# Hordeum vulgare A0A287V2G5, Uncharacterized protein

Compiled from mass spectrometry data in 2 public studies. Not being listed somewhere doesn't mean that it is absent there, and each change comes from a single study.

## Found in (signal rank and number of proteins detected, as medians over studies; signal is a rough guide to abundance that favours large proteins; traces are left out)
  root  no. 210 of 1900 (1 study)
  shoot  no. 230 of 1800 (1 study)
  root tip  no. 860 of 3900 (1 study)